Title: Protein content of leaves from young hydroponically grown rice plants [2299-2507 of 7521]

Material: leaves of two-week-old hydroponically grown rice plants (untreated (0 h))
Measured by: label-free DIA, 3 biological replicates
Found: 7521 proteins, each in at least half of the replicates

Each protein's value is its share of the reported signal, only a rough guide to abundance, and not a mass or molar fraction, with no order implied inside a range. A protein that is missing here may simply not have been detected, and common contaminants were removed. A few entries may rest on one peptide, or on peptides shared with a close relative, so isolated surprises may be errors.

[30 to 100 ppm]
Gene	Description
AGO1A	Protein argonaute 1A
ASB1	Anthranilate synthase beta subunit 1, chloroplastic
B1100D10.41	ferroxidase
B1103C09.39	Epstein-Barr virus-like protein
B1158C05.2-1	O-acetyltransferase-like
B1377B10.5	DAK2 domain containing protein
BASS2	Probable sodium/metabolite cotransporter BASS2, chloroplastic
BSK3	Probable serine/threonine-protein kinase BSK3
CARM1	Probable histone-arginine methyltransferase CARM1
CDT5	Protein CADMIUM TOLERANCE 5
CKS1	Cyclin-dependent kinases regulatory subunit 1
CPK20	Calcium-dependent protein kinase 20
DAPF	Diaminopimelate epimerase, chloroplastic
FCA	Flowering time control protein FCA
FTSH8	ATP-dependent zinc metalloprotease FTSH 8, mitochondrial
GATC	Glutamyl-tRNA(Gln) amidotransferase subunit C, chloroplastic/mitochondrial
GLU2	Endoglucanase 10
GRXS1	Monothiol glutaredoxin-S1, mitochondrial
GSTZ5	Protein IN2-1 homolog B
HCF101	Fe-S cluster assembly factor HCF101, chloroplastic
LOC_Os03g11220	Expressed protein
LOC_Os03g53360	Transferase family protein, expressed
LOC_Os11g07680	Dirigent protein
LOC_Os11g08940	Dna-directed rna polymerase ii 8.2 kDa polypeptide (Ec 2.7.7.6)(Rpb10) (Rp10) (Abc10)
LOC_Os12g18110	Lysosomal Cystine Transporter family protein, expressed
MPK5	Mitogen-activated protein kinase 5
MT2A	Metallothionein-like protein 2A
ndhI	NAD(P)H-quinone oxidoreductase subunit I, chloroplastic
NSHB2	Anaerobic nitrite reductase NSHB2
OEP80	Outer envelope protein 80, chloroplastic
OJ1123_B01.104	Os07g0418600 protein
OJ1340_C08.130	Os07g0639600 protein
OJ1523_A02.4	Polyketide synthase
OJ1753_E03.112	Beta-alanine synthases
OJ1754_E06.18	NEDD8-activating enzyme E1 regulatory subunit
Os01g0102600	Os01g0102600 protein
Os01g0168100	Kinase interacting protein 1-like
Os01g0175000	Os01g0175000 protein
Os01g0208700	phosphoenolpyruvate carboxylase
Os01g0223200	Os01g0223200 protein
Os01g0256400	Dynein light chain
Os01g0256900	Probable U6 snRNA-associated Sm-like protein LSm4
Os01g0518500	Alpha-galactosidase
Os01g0549400	DEAD-box ATP-dependent RNA helicase 40
Os01g0778800	Os01g0778800 protein
Os02g0130000	Os02g0130000 protein
Os02g0302200	Os02g0302200 protein
Os02g0541700	Cytochrome b-c1 complex subunit 6
Os02g0554100	Os02g0554100 protein
Os02g0554300	Os02g0554300 protein
Os02g0686600	GAMM1 protein
Os02g0697600	26S proteosome regulatory subunit-like
Os02g0709200	histidinol-phosphate transaminase
Os02g0720600	41 kD chloroplast nucleoid DNA binding protein (CND41)
Os02g0753300	Elicitor-inducible protein EIG-J7
Os02g0774100	Thioredoxin-like 3-1, chloroplastic
Os02g0815200	Os02g0815200 protein
Os02g0833400	Os02g0833400 protein
Os03g0113700	Os03g0113700 protein
Os03g0122300	Os03g0122300 protein
Os03g0131900	Probable signal recognition particle 43 kDa protein, chloroplastic
Os03g0197400	COP9 signalosome complex subunit 4
Os03g0208900	Os03g0208900 protein
Os03g0249400	Os03g0249400 protein
Os03g0268400	Probable mannose-1-phosphate guanylyltransferase 1
Os03g0275500	Os03g0275500 protein
Os03g0314500	Os03g0314500 protein
Os03g0335300	Os03g0335300 protein
Os03g0350100	Os03g0350100 protein
Os03g0431100	Expressed protein
Os03g0579000	Os03g0579000 protein
Os03g0686300	Os03g0686300 protein
Os03g0691400	Os03g0691400 protein
Os03g0693900/Os03g0694000	Germin-like protein 3-5
Os03g0767500	Thioredoxin-like protein HCF164, chloroplastic
Os03g0787300	DnaJ like protein
Os03g0800700	Thioredoxin H2-2
Os03g0858700	Os03g0858700 protein
Os03g0859100	Anther-specific proline-rich protein
Os03g0862100	Os03g0862100 protein
Os04g0372800	OSJNBa0069D17.2 protein
Os04g0444200	OSJNBa0058G03.4 protein
Os04g0445700	3-oxoacyl-[acyl-carrier-protein] synthase
Os04g0447800	Glutamate decarboxylase
Os04g0448300	Os04g0448300 protein
Os04g0459900	Os04g0459900 protein
Os04g0472300	glycerophosphodiester phosphodiesterase
Os04g0480100	Os04g0480100 protein
Os04g0502300	Os04g0502300 protein
Os04g0542900	Os04g0542900 protein
Os04g0598000	OSJNba0093F12.14 protein
Os04g0663300	OSJNBa0084K01.16 protein
Os04g0682800	Os04g0682800 protein
Os04g0685800	Os04g0685800 protein
Os05g0136900	Os05g0136900 protein
Os05g0155300	Os05g0155300 protein
Os05g0156700	Os05g0156700 protein
Os05g0163700	Glutaryl-CoA dehydrogenase
Os05g0317200	4-coumarate--CoA ligase
Os05g0373400	Os05g0373400 protein
Os05g0402900	Os05g0402900 protein
Os05g0413400	isopentenyl-diphosphate Delta-isomerase
Os05g0443800	Cell division protein FtsZ
Os05g0475400	Aminotransferase
Os05g0480000	Os05g0480000 protein
Os05g0481100	Os05g0481100 protein
Os05g0494000	Os05g0494000 protein
Os05g0540300	Chaperonin
Os05g0558900	phenylalanine--tRNA ligase
Os05g0593800	non-specific serine/threonine protein kinase
Os06g0220000	Os06g0220000 protein
Os06g0247200	Os06g0247200 protein
Os06g0530200	Os06g0530200 protein
Os06g0549900	Os06g0549900 protein
Os06g0623300	Cinnamoyl-CoA reductase
Os06g0644100	Os06g0644100 protein
Os06g0655100	D-3-phosphoglycerate dehydrogenase
Os06g0728600	Calcium-binding EF hand protein-like
Os07g0198300	Lipid transfer protein-like
Os07g0227800	Os07g0227800 protein
Os07g0251200	Os07g0251200 protein
Os07g0503500	Glycosyltransferase
Os07g0510500	Os07g0510500 protein
Os07g0571600	Chalcone--flavanone isomerase
Os07g0674400	Os07g0674400 protein
Os07g0695800	oxoglutarate dehydrogenase (succinyl-transferring)
Os08g0127600	Os08g0127600 protein
Os08g0205900	Probable gamma-aminobutyrate transaminase 3, mitochondrial
Os08g0530000	Uridine kinase
Os08g0530200	Os08g0530200 protein
Os08g0535600	Mitochondrial import inner membrane translocase subunit
Os08g0543400	Os08g0543400 protein
Os08g0566400	Os08g0566400 protein
Os09g0110400	DNA-directed RNA polymerase II
Os09g0411700	Peptidyl-prolyl cis-trans isomerase
Os09g0438700	Chaperonin 21
Os09g0439500	Chlorophyll a-b binding protein, chloroplastic
Os09g0487500	Os09g0487500 protein
Os09g0507500	Peroxidase
Os09g0512800	Os09g0512800 protein
Os09g0530300	Cytochrome P450
Os09g0541900	26S proteasome non-ATPase regulatory subunit 3
Os09g0568900	F1F0-ATPase inhibitor protein
Os10g0113000	Probable NAD(P)H-dependent oxidoreductase 1
Os10g0416500	Os10g0416500 protein
Os10g0464400	riboflavin kinase
Os10g0476000	Os10g0476000 protein
Os10g0508700	Os10g0508700 protein
Os10g0563000	Os10g0563000 protein
Os10g0579300	NADH dehydrogenase [ubiquinone] 1 alpha subcomplex subunit 12
Os11g0472000	Zinc finger CCCH domain-containing protein 63
Os12g0169400	Os12g0169400 protein
Os12g0177500	Os12g0177500 protein
Os12g0514900	Os12g0514900 protein
OSJNBa0014G15.29	Threonine dehydratase
OSJNBa0015J15.32	Os10g0551600 protein
OSJNBa0049B20.19	Isocitrate dehydrogenase
OSJNBa0058K23.17	OSJNBa0058K23.17 protein
OSJNBa0085K21.52	4-hydroxyphenylpyruvate dioxygenase
OSJNBa0093O08.1	non-specific serine/threonine protein kinase
OSJNBa0094F01.24	60S ribosomal protein L1
OSJNBb0026D20.23	Fasciclin-like arabinogalactan-protein
OSJNBb0060J21.9	Os03g0793800 protein
OsJ_00497	Uncharacterized protein
OsJ_03660	RRM domain-containing protein
OsJ_04415	Uncharacterized protein
OsJ_05065	Helicase protein MOM1
OsJ_09660	FAE domain-containing protein
OsJ_09683	Phytoene dehydrogenase
OsJ_09896	Translocon Sec61/SecY plug domain-containing protein
OsJ_10151	EF-hand domain-containing protein
OsJ_10596	Thioredoxin domain-containing protein
OsJ_12376	Uncharacterized protein
OsJ_18245	UDP-glucuronate decarboxylase
OsJ_20118	DUF1995 domain-containing protein
OsJ_20645	C2 domain-containing protein
OsJ_23362	Uncharacterized protein
OsJ_23641	Uncharacterized protein
OsJ_25073	Small nuclear ribonucleoprotein G
OsJ_25347	Uncharacterized protein
OsJ_29312	Uncharacterized protein
OsJ_30332	7,8-dihydroneopterin aldolase
OsJ_32043	AB hydrolase-1 domain-containing protein
OsJ_32244	glutathione transferase
OsJ_33355	Carboxypeptidase
OsJ_35620	Enoyl reductase (ER) domain-containing protein
OsJ_35978	O-methyltransferase ZRP4
OSK1	Serine/threonine protein kinase OSK1
OsNPP2	Purple acid phosphatase
P0453D01.16-1	Os08g0407200 protein
P0466H10.37-1	Pyrroline-5-carboxylate reductase
P0502H06.25-1	Cytosolic aldehyde dehydrogenase
P0505D12.9-1	Uricase
P0702B09.41-1	dihydropyrimidinase
PAP3	Probable plastid-lipid-associated protein 3, chloroplastic
PRMT10	Protein arginine N-methyltransferase PRMT10
Q53M44	At2g43970/F6E13.10
RBP-P	RNA-binding protein P
RPL9	Large ribosomal subunit protein uL6
SKIPA	SNW/SKI-interacting protein A
Smt1-1	Cycloartenol-C-24-methyltransferase 1
SODCC2	Superoxide dismutase [Cu-Zn] 2
TIC62	Protein TIC 62, chloroplastic
TPR1	Protein TPR1
TRS120	Trafficking protein particle complex II-specific subunit 120 homolog
UAM3	UDP-arabinopyranose mutase 3
UREG	Urease accessory protein G
VLN5	Villin-5
VTE1	Probable tocopherol cyclase, chloroplastic